**Uncharacterized protein (SAOUHSC_02145), Staphylococcus aureus [Q2FWX6]**

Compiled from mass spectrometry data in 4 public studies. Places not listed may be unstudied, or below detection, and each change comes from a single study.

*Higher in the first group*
* Staphylococcus aureus cultures exposed to acidic DMEM; stp deletion vs wild type: 1.8× (n=4)
* Staphylococcus aureus cultures exposed to acidic DMEM; pknB deletion vs wild type: 1.8× (n=4)
* ciprofloxacin-resistant Staphylococcus aureus (strain NCTC 8325 background); A549 cell infection environment vs TSB medium: 1.6× (n=3)
* ciprofloxacin-resistant Staphylococcus aureus (strain NCTC 8325 background) vs ciprofloxacin-sensitive Staphylococcus aureus (strain NCTC 8325 background); ciprofloxacin-resistant vs ciprofloxacin-sensitive strain, both in TSB medium: 1.5× (n=3)

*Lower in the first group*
* Staphylococcus aureus USA300 JE2 strains grown in Mueller-Hinton broth; monensin-resistant mutant 1 vs susceptible parent strain: 1.3× (n=2)
* Staphylococcus aureus USA300 JE2 strains grown in Mueller-Hinton broth; monensin-resistant mutant 2 vs susceptible parent strain: 2.1× (n=2)
* Staphylococcus aureus USA300 JE2 strains grown in Mueller-Hinton broth; monensin-resistant mutant 3 vs susceptible parent strain: 1.9× (n=2)
* Staphylococcus aureus USA300 JE2 strains grown in Mueller-Hinton broth; monensin-resistant mutant 4 vs susceptible parent strain: 2.1× (n=2)

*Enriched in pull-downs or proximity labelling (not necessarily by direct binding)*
* streptavidin pull-downs of desthiobiotin-clicked proteins from Staphylococcus aureus NCTC 8325 cells; MpPPyneOX probe pull-down vs DMSO control pull-down: 3.1× (n=3)

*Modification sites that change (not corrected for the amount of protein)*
* S50 phosphorylation (Q2FWX6): Staphylococcus aureus NCTC 8325 cells; acidic pH 5.5 vs pH 7.4, wild type: 1.8× lower (n=4)